Sus scrofa CGG triplet repeat-binding protein 1 (CGGBP1)

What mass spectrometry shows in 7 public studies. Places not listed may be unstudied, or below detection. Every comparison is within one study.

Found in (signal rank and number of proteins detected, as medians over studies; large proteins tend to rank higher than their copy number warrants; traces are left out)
- pancreas: no. 2600 of 6900 (1 study)
- lung: no. 2200 of 4600 (1 study)
- pancreatic ductal organoids: no. 3500 of 8300 (1 study)
- duodenum: no. 2300 of 3500 (1 study)
- jejunum: no. 2300 of 3500 (1 study)
- longissimus dorsi muscle: no. 3200 of 5100 (1 study)
- lung: no. 3800 of 6100 (1 study)
- liver: no. 3900 of 5600 (1 study)